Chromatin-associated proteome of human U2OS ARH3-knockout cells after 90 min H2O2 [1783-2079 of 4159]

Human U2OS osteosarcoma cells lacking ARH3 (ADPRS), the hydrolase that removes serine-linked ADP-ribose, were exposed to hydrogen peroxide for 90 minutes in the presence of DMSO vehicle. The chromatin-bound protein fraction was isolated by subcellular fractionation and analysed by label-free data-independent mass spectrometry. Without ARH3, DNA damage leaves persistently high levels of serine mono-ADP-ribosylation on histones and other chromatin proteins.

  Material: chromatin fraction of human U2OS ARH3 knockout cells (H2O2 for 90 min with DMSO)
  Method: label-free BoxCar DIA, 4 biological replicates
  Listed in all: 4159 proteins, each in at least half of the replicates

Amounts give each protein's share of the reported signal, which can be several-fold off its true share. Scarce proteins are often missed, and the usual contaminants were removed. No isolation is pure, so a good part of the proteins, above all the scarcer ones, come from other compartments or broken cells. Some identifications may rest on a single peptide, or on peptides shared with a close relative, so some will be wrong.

| gene name | name | amount (ppm) | annotated in |
| --- | --- | --- | --- |
| HSPBP1 | Hsp70-binding protein 1 | 38 |  |
| NAA15 | N-alpha-acetyltransferase 15, NatA auxiliary subunit | 38 | cytoplasm and nucleus |
| IKBIP | Inhibitor of nuclear factor kappa-B kinase-interacting protein | 38 | endoplasmic reticulum |
| MRPS18A | Large ribosomal subunit protein mL66 | 38 | mitochondrion |
| RBM4 | RNA-binding protein 4 | 38 | nucleus and nucleolus |
| DECR1 | 2,4-dienoyl-CoA reductase [(3E)-enoyl-CoA-producing], mitochondrial | 38 | mitochondrion |
| NMT1 | Glycylpeptide N-tetradecanoyltransferase 1 | 38 | cytoplasm and cytosol |
| NAP1L4 | Nucleosome assembly protein 1-like 4 | 38 | nucleus and cytoplasm |
| RNF20 | E3 ubiquitin-protein ligase BRE1A | 38 | nucleus |
| YEATS2 | YEATS domain-containing protein 2 | 38 | nucleus |
| CLASRP | CLK4-associating serine/arginine rich protein | 38 | nucleus |
| MED24 | Mediator of RNA polymerase II transcription subunit 24 | 38 | nucleus |
| HMBOX1 | Homeobox-containing protein 1 | 38 | nucleus and cytoplasm |
| PLOD2 | Procollagen-lysine,2-oxoglutarate 5-dioxygenase 2 | 38 | rough endoplasmic reticulum membrane |
| OPA3 | Optic atrophy 3 protein | 38 | mitochondrion |
| MRM3 | rRNA methyltransferase 3, mitochondrial | 38 | mitochondrion |
| FMR1 | Fragile X messenger ribonucleoprotein 1 | 38 | cytoplasm and cytoplasmic ribonucleoprotein granule |
| FNBP4 | Formin-binding protein 4 | 38 |  |
| RAB6A | Ras-related protein Rab-6A | 38 | Golgi and cytoplasmic vesicle |
| DERL1 | Derlin-1 | 38 | endoplasmic reticulum |
| RAI14 | Ankycorbin | 38 | cytoplasm and cytoskeleton |
| FBXO11 | F-box only protein 11 | 38 | nucleus and chromosome |
| MDN1 | Midasin | 37 | nucleus and nucleolus |
| C3orf38 | Uncharacterized protein C3orf38 | 37 |  |
| EDIL3 | EGF-like repeat and discoidin I-like domain-containing protein 3 | 37 | secreted |
| ATP6V1E1 | V-type proton ATPase subunit E 1 | 37 | apical cell membrane and cytoplasmic vesicle |
| LCOR | Ligand-dependent corepressor | 37 | nucleus |
| ABI2 | Abl interactor 2 | 37 | cytoplasm and nucleus |
| ACO2 | Aconitate hydratase, mitochondrial | 37 | mitochondrion |
| CTTNBP2NL | CTTNBP2 N-terminal-like protein | 37 | cell projection and lamellipodium |
| ABCE1 | ATP-binding cassette sub-family E member 1 | 37 | cytoplasm and mitochondrion |
| TLN2 | Talin-2 | 37 | cytoplasm and cell junction |
| ITGB1 | Integrin beta-1 | 37 | cell membrane and cell projection |
| CDC16 | Cell division cycle protein 16 homolog | 37 | cytoplasm and cytoskeleton |
| EPN2 | Epsin-2 | 37 | cytoplasm and cytoplasmic vesicle |
| MIER1 | Mesoderm induction early response protein 1 | 37 | nucleus and cytoplasm |
| RPS28 | Small ribosomal subunit protein eS28 | 37 | cytoplasm and cytosol |
| VEZF1 | Vascular endothelial zinc finger 1 | 37 | nucleus |
| NRM | Nurim | 37 | nucleus |
| HNRNPCL3/HNRNPCL1/HNRNPCL4 | Heterogeneous nuclear ribonucleoprotein C-like 3 | 37 | nucleus |
| DTX3L | E3 ubiquitin-protein ligase DTX3L | 37 | cytoplasm and nucleus |
| MRPS31 | Small ribosomal subunit protein mS31 | 37 | mitochondrion |
| EPS15L1 | Epidermal growth factor receptor substrate 15-like 1 | 36 | cell membrane and nucleus |
| TMEM97 | Sigma intracellular receptor 2 | 36 | rough endoplasmic reticulum membrane and nucleus |
| NOP53 | Ribosome biogenesis protein NOP53 | 36 | nucleus and nucleolus |
| UPF2 | Regulator of nonsense transcripts 2 | 36 | cytoplasm and perinuclear region |
| SAC3D1 | SAC3 domain-containing protein 1 | 36 | cytoplasm and cytoskeleton |
| ACSL4 | Long-chain-fatty-acid--CoA ligase 4 | 36 | mitochondrion and peroxisome |
| ZHX2 | Zinc fingers and homeoboxes protein 2 | 36 | nucleus |
| RRP7A | Ribosomal RNA-processing protein 7 homolog A | 36 | nucleus and nucleolus |
| THAP11 | THAP domain-containing protein 11 | 36 | nucleus and cytoplasm |
| BEND3 | BEN domain-containing protein 3 | 36 | nucleus and nucleolus |
| TOMM34 | Mitochondrial import receptor subunit TOM34 | 36 | cytoplasm and mitochondrion |
| MORC3 | MORC family CW-type zinc finger protein 3 | 36 | nucleus and nucleoplasm |
| TERF1 | Telomeric repeat-binding factor 1 | 36 | nucleus and cytoplasm |
| FAM120A | Constitutive coactivator of PPAR-gamma-like protein 1 | 36 | cytoplasm and cell membrane |
| GBA1 | Lysosomal acid glucosylceramidase | 36 | lysosome |
| MAP3K20 | Mitogen-activated protein kinase kinase kinase 20 | 36 | cytoplasm and nucleus |
| CSNK2A2 | Casein kinase II subunit alpha' | 36 | nucleus and cytoplasm |
| CCDC50 | Coiled-coil domain-containing protein 50 | 36 | cytoplasm |
| NDUFB1 | NADH dehydrogenase [ubiquinone] 1 beta subcomplex subunit 1 | 36 | mitochondrion |
| BCORL1 | BCL-6 corepressor-like protein 1 | 36 | nucleus |
| ECI1 | Enoyl-CoA delta isomerase 1, mitochondrial | 36 | mitochondrion |
| LGALS3 | Galectin-3 | 36 | cytoplasm and nucleus |
| UQCRQ | Cytochrome b-c1 complex subunit 8 | 36 | mitochondrion |
| MAFG/MAFF | Transcription factor MafG | 36 | nucleus |
| NFIC | Nuclear factor 1 C-type | 36 | nucleus |
| TKT | Transketolase | 35 |  |
| SARS2 | Serine--tRNA ligase, mitochondrial | 35 | mitochondrion |
| DPYSL2 | Dihydropyrimidinase-related protein 2 | 35 | cytoplasm and cytosol |
| ZBTB20 | Zinc finger and BTB domain-containing protein 20 | 35 | nucleus |
| TPI1 | Triosephosphate isomerase | 35 | cytoplasm |
| METTL3 | N(6)-adenosine-methyltransferase catalytic subunit METTL3 | 35 | nucleus and cytoplasm |
| NPLOC4 | Nuclear protein localization protein 4 homolog | 35 | cytoplasm and cytosol |
| SVIL | Supervillin | 35 | cell membrane and cytoplasm |
| SAP130 | Histone deacetylase complex subunit SAP130 | 35 | nucleus |
| PDIA5 | Protein disulfide-isomerase A5 | 35 | endoplasmic reticulum |
| CUX1 | Homeobox protein cut-like 1 | 35 | nucleus |
| L1RE1 | LINE-1 retrotransposable element ORF1 protein | 35 | nucleus and nucleolus |
| ST13 | Hsc70-interacting protein | 35 | cytoplasm |
| DSTN | Destrin | 35 |  |
| PDPR | Pyruvate dehydrogenase phosphatase regulatory subunit, mitochondrial | 35 | mitochondrion |
| SP110 | Sp110 nuclear body protein | 35 | nucleus |
| MACROD1 | ADP-ribose glycohydrolase MACROD1 | 35 | nucleus |
| ERAL1 | GTPase Era, mitochondrial | 35 | mitochondrion |
| EIF4G2 | Eukaryotic translation initiation factor 4 gamma 2 | 35 |  |
| ACD | Adrenocortical dysplasia protein homolog | 35 | nucleus and chromosome |
| HDLBP | Vigilin | 35 | cytoplasm and nucleus |
| EMSY | BRCA2-interacting transcriptional repressor EMSY | 35 | nucleus |
| CORO1A/CORO1C | Coronin-1A | 35 | cytoplasm and cytoskeleton |
| ARB2A | Cotranscriptional regulator ARB2A | 35 | nucleus and cytoplasm |
| MSL1 | Male-specific lethal 1 homolog | 35 | nucleus and nucleoplasm |
| RNPC3 | RNA-binding region-containing protein 3 | 35 | nucleus |
| MRPL40 | Large ribosomal subunit protein mL40 | 35 | mitochondrion |
| ABHD12 | Lysophosphatidylserine lipase ABHD12 | 35 | endoplasmic reticulum |
| LARP1 | La-related protein 1 | 35 | cytoplasm and cytoplasmic granule |
| SIPA1L1 | Signal-induced proliferation-associated 1-like protein 1 | 35 | cytoplasm and cytoskeleton |
| PDLIM3 | PDZ and LIM domain protein 3 | 35 | cytoplasm and myofibril |
| CKAP2L | Cytoskeleton-associated protein 2-like | 34 | cytoplasm and cytoskeleton |
| BRD4/BRD3 | Bromodomain-containing protein 4 | 34 | nucleus and chromosome |
| KCTD14 | BTB/POZ domain-containing protein KCTD14 | 34 |  |
| ALDH2 | Aldehyde dehydrogenase, mitochondrial | 34 | mitochondrion |
| TOX4 | TOX high mobility group box family member 4 | 34 | nucleus and chromosome |
| FDFT1 | Squalene synthase | 34 | endoplasmic reticulum |
| UTRN | Utrophin | 34 | postsynaptic cell membrane and cytoplasm |
| GLO1 | Lactoylglutathione lyase | 34 |  |
| STEAP3 | Metalloreductase STEAP3 | 34 | endosome membrane |
| ARID5B | AT-rich interactive domain-containing protein 5B | 34 | nucleus |
| CDK10 | Cyclin-dependent kinase 10 | 34 | cytoplasm and cytoskeleton |
| ATAD2B | ATPase family AAA domain-containing protein 2B | 34 | nucleus |
| CD151 | CD151 antigen | 34 | cell membrane |
| NSD1 | Histone-lysine N-methyltransferase, H3 lysine-36 specific | 34 | nucleus and chromosome |
| PPM1D | Protein phosphatase 1D | 34 | nucleus and cytoplasm |
| PPA2 | Inorganic pyrophosphatase 2, mitochondrial | 34 | mitochondrion |
| PPA1 | Inorganic pyrophosphatase | 34 | cytoplasm |
| NOLC1 | Nucleolar and coiled-body phosphoprotein 1 | 34 | nucleus and nucleolus |
| ALDH4A1 | Delta-1-pyrroline-5-carboxylate dehydrogenase, mitochondrial | 34 | mitochondrion |
| USF2 | Upstream stimulatory factor 2 | 34 | nucleus |
| SLIRP | SRA stem-loop-interacting RNA-binding protein, mitochondrial | 34 | mitochondrion and nucleus |
| ARVCF | Splicing regulator ARVCF | 34 | cell junction and adherens junction |
| YAP1 | Transcriptional coactivator YAP1 | 34 | cytoplasm and nucleus |
| CEBPB | CCAAT/enhancer-binding protein beta | 34 | nucleus and cytoplasm |
| CTBP1 | C-terminal-binding protein 1 | 34 | cytoplasm and nucleus |
| KIF5B | Kinesin-1 heavy chain | 34 | cytoplasm and cytoskeleton |
| CD2AP | CD2-associated protein | 34 | cytoplasm and cytoskeleton |
| HM13 | Signal peptide peptidase | 34 | endoplasmic reticulum and membrane |
| PARD6G/PARD6B | Partitioning defective 6 homolog gamma | 34 | cytoplasm and cell membrane |
| CCNL1 | Cyclin-L1 | 34 | nucleus and nucleoplasm |
| SPTY2D1 | Protein SPT2 homolog | 34 | nucleus and nucleolus |
| SAGE1 | Sarcoma antigen 1 | 34 | nucleus |
| IARS1 | Isoleucine--tRNA ligase, cytoplasmic | 34 | cytoplasm and cytosol |
| DAXX | Death domain-associated protein 6 | 34 | cytoplasm and nucleus |
| RPP30 | Ribonuclease P protein subunit p30 | 33 | nucleus and nucleolus |
| TXLNA | Alpha-taxilin | 33 |  |
| HSD17B12 | Very-long-chain 3-oxoacyl-CoA reductase | 33 | endoplasmic reticulum |
| USF1 | Upstream stimulatory factor 1 | 33 | nucleus |
| ARPC3 | Actin-related protein 2/3 complex subunit 3 | 33 | cytoplasm and cytoskeleton |
| NPM3 | Nucleoplasmin-3 | 33 | nucleus and nucleolus |
| PSMD6 | 26S proteasome non-ATPase regulatory subunit 6 | 33 |  |
| SAMD1 | Sterile alpha motif domain-containing protein 1 | 33 | nucleus and chromosome |
| CUL2 | Cullin-2 | 33 | nucleus |
| TK1 | Thymidine kinase, cytosolic | 33 | cytoplasm |
| LRP1 | Prolow-density lipoprotein receptor-related protein 1 | 33 | cell membrane and membrane |
| PRC1 | Protein regulator of cytokinesis 1 | 33 | nucleus and cytoplasm |
| ARCN1 | Coatomer subunit delta | 33 | cytoplasm and Golgi |
| PCMT1 | Protein-L-isoaspartate(D-aspartate) O-methyltransferase | 33 | cytoplasm and cytosol |
| CDC23 | Cell division cycle protein 23 homolog | 33 |  |
| NCAPG | Condensin complex subunit 3 | 33 | nucleus and cytoplasm |
| TNPO2/TNPO1 | Transportin-2 | 33 | cytoplasm and nucleus |
| GNG5 | Guanine nucleotide-binding protein G(I)/G(S)/G(O) subunit gamma-5 | 33 | cell membrane |
| PRDX6 | Peroxiredoxin-6 | 33 | cytoplasm and lysosome |
| ABLIM2 | Actin-binding LIM protein 2 | 33 | cytoplasm |
| RRM2 | Ribonucleoside-diphosphate reductase subunit M2 | 33 | cytoplasm and nucleus |
| RPL22L1 | Ribosomal protein eL22-like | 33 |  |
| ZNF800 | Zinc finger protein 800 | 33 | nucleus |
| ZFP64 | Zinc finger protein 64 | 33 | nucleus |
| EIF3M | Eukaryotic translation initiation factor 3 subunit M | 33 | cytoplasm |
| SHKBP1 | SH3KBP1-binding protein 1 | 33 | lysosome |
| GNB4 | Guanine nucleotide-binding protein subunit beta-4 | 33 |  |
| ING2 | Inhibitor of growth protein 2 | 33 | nucleus |
| SEC13 | Protein SEC13 homolog | 32 | cytoplasmic vesicle and copii-coated vesicle membrane |
| MRPS5 | Small ribosomal subunit protein uS5m | 32 | mitochondrion |
| PEBP1 | Phosphatidylethanolamine-binding protein 1 | 32 | cytoplasm |
| DHX35 | Probable ATP-dependent RNA helicase DHX35 | 32 |  |
| SRPRA | Signal recognition particle receptor subunit alpha | 32 | endoplasmic reticulum |
| AP1S1 | AP-1 complex subunit sigma-1A | 32 | Golgi and cytoplasmic vesicle membrane |
| NAMPT | Nicotinamide phosphoribosyltransferase | 32 | nucleus and cytoplasm |
| TOMM70 | Mitochondrial import receptor subunit TOM70 | 32 | mitochondrion |
| MGME1 | Mitochondrial genome maintenance exonuclease 1 | 32 | mitochondrion |
| NOMO1 | BOS complex subunit NOMO1 | 32 | endoplasmic reticulum |
| DLGAP5 | Disks large-associated protein 5 | 32 | nucleus and cytoplasm |
| RSU1 | Ras suppressor protein 1 | 32 |  |
| PARVB/PARVA | Beta-parvin | 32 | cell junction and focal adhesion |
| AK4 | Adenylate kinase 4, mitochondrial | 32 | mitochondrion |
| CHD9/CHD8/CHD7 | Chromodomain-helicase-DNA-binding protein 9 | 32 | cytoplasm and nucleus |
| NDUFB7 | NADH dehydrogenase [ubiquinone] 1 beta subcomplex subunit 7 | 32 | mitochondrion |
| RPS15 | Small ribosomal subunit protein uS19 | 32 | cytoplasm |
| MLEC | Malectin | 32 | endoplasmic reticulum |
| TECR | Very-long-chain enoyl-CoA reductase | 32 | endoplasmic reticulum |
| CSE1L | Exportin-2 | 32 | cytoplasm and nucleus |
| ZFHX3 | Zinc finger homeobox protein 3 | 32 | nucleus and cytoplasm |
| RAB14 | Ras-related protein Rab-14 | 32 | recycling endosome and early endosome membrane |
| MICU1 | Calcium uptake protein 1, mitochondrial | 32 | mitochondrion |
| ACO1 | Cytoplasmic aconitate hydratase | 32 | cytoplasm and cytosol |
| CDYL2 | Chromodomain Y-like protein 2 | 32 | nucleus |
| TST | Thiosulfate sulfurtransferase | 32 | mitochondrion |
| NUP205 | Nuclear pore complex protein Nup205 | 32 | nucleus and nuclear pore complex |
| DCHS2 | Protocadherin-23 | 31 | membrane |
| MACF1 | Microtubule-actin cross-linking factor 1, isoforms 1/2/3/4/5 | 31 | cytoplasm and cytoskeleton |
| PPIC | Peptidyl-prolyl cis-trans isomerase C | 31 | cytoplasm |
| PTGES2 | Prostaglandin E synthase 2 | 31 | Golgi and cytoplasm |
| ATP6V1B2 | V-type proton ATPase subunit B, brain isoform | 31 | apical cell membrane and melanosome |
| SUN2 | SUN domain-containing protein 2 | 31 | nucleus and endosome membrane |
| SPATA20 | Spermatogenesis-associated protein 20 | 31 | secreted |
| CRYZ | Quinone oxidoreductase | 31 | cytoplasm |
| NECAP2 | Adaptin ear-binding coat-associated protein 2 | 31 | cytoplasmic vesicle and clathrin-coated vesicle membrane |
| SEPTIN5 | Septin-5 | 31 | cytoplasm and cytoskeleton |
| SIN3B | Paired amphipathic helix protein Sin3b | 31 | nucleus |
| ABCF2 | ATP-binding cassette sub-family F member 2 | 31 |  |
| MAD2L2 | Mitotic spindle assembly checkpoint protein MAD2B | 31 | nucleus and cytoplasm |
| BAP1 | Ubiquitin carboxyl-terminal hydrolase BAP1 | 31 | cytoplasm and nucleus |
| WDR70 | WD repeat-containing protein 70 | 31 |  |
| DST | Dystonin | 31 | cytoplasm and cytoskeleton |
| MRPL21 | Large ribosomal subunit protein bL21m | 31 | mitochondrion |
| PICALM | Phosphatidylinositol-binding clathrin assembly protein | 31 | cell membrane and membrane |
| ZBTB38/ZBTB4 | Zinc finger and BTB domain-containing protein 38 | 31 | nucleus and chromosome |
| ZC3H15 | Zinc finger CCCH domain-containing protein 15 | 31 | cytoplasm and nucleus |
| ABHD10 | Palmitoyl-protein thioesterase ABHD10, mitochondrial | 31 | mitochondrion |
| STRN | Striatin | 31 | cytoplasm and membrane |
| POR | NADPH--cytochrome P450 reductase | 31 | endoplasmic reticulum |
| PLEKHG3 | Pleckstrin homology domain-containing family G member 3 | 31 | cytoplasm and cytoskeleton |
| BCAP31 | B-cell receptor-associated protein 31 | 31 | endoplasmic reticulum |
| PRR3 | Proline-rich protein 3 | 31 |  |
| DHCR7 | 7-dehydrocholesterol reductase | 31 | endoplasmic reticulum |
| ITCH | E3 ubiquitin-protein ligase Itchy homolog | 31 | cell membrane and cytoplasm |
| MYLK3 | Myosin light chain kinase 3 | 31 | cytoplasm |
| MED1 | Mediator of RNA polymerase II transcription subunit 1 | 31 | nucleus |
| PSMD14 | 26S proteasome non-ATPase regulatory subunit 14 | 31 |  |
| SQSTM1 | Sequestosome-1 | 30 | cytoplasmic vesicle and autophagosome |
| MAP1B | Microtubule-associated protein 1B | 30 | cytoplasm and cytoskeleton |
| P3H4 | Endoplasmic reticulum protein SC65 | 30 | endoplasmic reticulum |
| NAA10 | N-alpha-acetyltransferase 10 | 30 | cytoplasm and nucleus |
| AGFG1 | Arf-GAP domain and FG repeat-containing protein 1 | 30 | nucleus and cytoplasmic vesicle |
| MRPS18B | Small ribosomal subunit protein mS40 | 30 | mitochondrion |
| CENPO | Centromere protein O | 30 | nucleus and chromosome |
| CFAP45 | Cilia- and flagella-associated protein 45 | 30 | cytoplasm and cytoskeleton |
| OCLN | Occludin | 30 | cell membrane and cell junction |
| NUDCD1 | NudC domain-containing protein 1 | 30 | cytoplasm and nucleus |
| POLR1F | DNA-directed RNA polymerase I subunit RPA43 | 30 | nucleus and nucleolus |
| BRMS1 | Breast cancer metastasis-suppressor 1 | 30 | nucleus and cytoplasm |
| CENPF | Centromere protein F | 30 | cytoplasm and perinuclear region |
| RRP36/ING2 | Ribosomal RNA processing protein 36 homolog | 30 | nucleus and nucleolus |
| GCSH | Glycine cleavage system H protein, mitochondrial | 30 | mitochondrion |
| MMS22L | Protein MMS22-like | 30 | nucleus and chromosome |
| NDUFB4 | NADH dehydrogenase [ubiquinone] 1 beta subcomplex subunit 4 | 30 | mitochondrion |
| GTF2H4 | General transcription factor IIH subunit 4 | 30 | nucleus |
| ADAMTS18 | A disintegrin and metalloproteinase with thrombospondin motifs 18 | 30 | secreted and extracellular space |
| SCFD1 | Sec1 family domain-containing protein 1 | 30 | cytoplasm and endoplasmic reticulum |
| UQCRC2 | Cytochrome b-c1 complex subunit 2, mitochondrial | 30 | mitochondrion |
| HTATIP2 | Protein HTATIP2 | 30 | cytoplasm |
| ECH1 | Delta(3,5)-Delta(2,4)-dienoyl-CoA isomerase, mitochondrial | 30 | mitochondrion and peroxisome |
| RB1 | Retinoblastoma-associated protein | 30 | nucleus and cytoplasm |
| CD59 | CD59 glycoprotein | 30 | cell membrane and secreted |
| SORBS2 | Sorbin and SH3 domain-containing protein 2 | 30 | cytoplasm and perinuclear region |
| PTK7 | Inactive tyrosine-protein kinase 7 | 30 | membrane and cell junction |
| MTCH1 | Mitochondrial carrier homolog 1 | 30 | mitochondrion |
| IMPDH2 | Inosine-5'-monophosphate dehydrogenase 2 | 30 | cytoplasm and nucleus |
| RPP38 | Ribonuclease P protein subunit p38 | 30 | nucleus and nucleolus |
| MRPS33 | Small ribosomal subunit protein mS33 | 30 | mitochondrion |
| NUP188 | Nucleoporin NUP188 | 30 | nucleus and nuclear pore complex |
| MRPS15 | Small ribosomal subunit protein uS15m | 30 | mitochondrion |
| NKAP | NF-kappa-B-activating protein | 30 | nucleus |
| SNX27 | Sorting nexin-27 | 29 | early endosome membrane and cytoplasm |
| KPNA4 | Importin subunit alpha-3 | 29 | cytoplasm and nucleus |
| CPA4 | Carboxypeptidase A4 | 29 | secreted |
| PC | Pyruvate carboxylase, mitochondrial | 29 | mitochondrion |
| KIF2A | Kinesin-like protein KIF2A | 29 | cytoplasm and cytoskeleton |
| ANAPC5 | Anaphase-promoting complex subunit 5 | 29 | nucleus and cytoplasm |
| NDUFS7 | NADH dehydrogenase [ubiquinone] iron-sulfur protein 7, mitochondrial | 29 | mitochondrion |
| RPS10 | Small ribosomal subunit protein eS10 | 29 | cytoplasm and nucleus |
| NOL7 | U3 small nucleolar RNA-associated protein NOL7 | 29 | nucleus and nucleolus |
| ELAC2 | Zinc phosphodiesterase ELAC protein 2 | 29 | mitochondrion and nucleus |
| NAPA | Alpha-soluble NSF attachment protein | 29 | cell membrane |
| CIT | Citron Rho-interacting kinase | 29 | cytoplasm |
| WDR55 | WD repeat-containing protein 55 | 29 | nucleus and nucleolus |
| GNL3L | Guanine nucleotide-binding protein-like 3-like protein | 29 | nucleus and nucleolus |
| NUTF2 | Nuclear transport factor 2 | 29 | cytoplasm and cytosol |
| PITRM1 | Presequence protease, mitochondrial | 29 | mitochondrion |
| GPX1 | Glutathione peroxidase 1 | 29 | cytoplasm and mitochondrion |
| TUBG1/TUBG2 | Tubulin gamma-1 chain | 29 | cytoplasm and cytoskeleton |
| CTSA | Lysosomal protective protein | 29 | lysosome |
| NDC80 | Kinetochore protein NDC80 homolog | 29 | nucleus and chromosome |
| ACTR1A | Alpha-centractin | 29 | cytoplasm and cytoskeleton |
| BCKDHA | 2-oxoisovalerate dehydrogenase subunit alpha, mitochondrial | 29 | mitochondrion |
| CCNB1 | G2/mitotic-specific cyclin-B1 | 29 | cytoplasm and nucleus |
| APOOL | MICOS complex subunit MIC27 | 29 | mitochondrion |
| EPS8 | Epidermal growth factor receptor kinase substrate 8 | 29 | cytoplasm and cell cortex |
| MRPS26 | Small ribosomal subunit protein mS26 | 29 | mitochondrion |
| PCGF1 | Polycomb group RING finger protein 1 | 29 | nucleus |
| YY1 | Transcriptional repressor protein YY1 | 29 | nucleus |
| EPC2 | Enhancer of polycomb homolog 2 | 29 | nucleus |
| TSFM | Elongation factor Ts, mitochondrial | 29 | mitochondrion |
| ERCC4 | DNA repair endonuclease XPF | 29 | nucleus and chromosome |
| KANSL1 | KAT8 regulatory NSL complex subunit 1 | 29 | nucleus and chromosome |
| FAM210A | Protein FAM210A | 29 | membrane and mitochondrion |
| UBE2A | Ubiquitin-conjugating enzyme E2 A | 29 | late endosome and lysosome |
| ATP6V0D1 | V-type proton ATPase subunit d 1 | 29 | membrane and lysosome |
| RFTN1 | Raftlin | 29 | cell membrane and cytoplasm |
| HAPLN1 | Hyaluronan and proteoglycan link protein 1 | 29 | secreted and extracellular space |
| MSI2 | RNA-binding protein Musashi homolog 2 | 28 | cytoplasm |
| RAD18 | E3 ubiquitin-protein ligase RAD18 | 28 | nucleus and cytoplasm |
| PA2G4 | Proliferation-associated protein 2G4 | 28 | cytoplasm and nucleus |
| PCK2 | Phosphoenolpyruvate carboxykinase [GTP], mitochondrial | 28 | mitochondrion |
| NSRP1 | Nuclear speckle splicing regulatory protein 1 | 28 | nucleus |
| ZNF581 | Zinc finger protein 581 | 28 | nucleus |
| CUL3 | Cullin-3 | 28 | nucleus and Golgi |
| SLC25A12/SLC25A13 | Electrogenic aspartate/glutamate antiporter SLC25A12, mitochondrial | 28 | mitochondrion |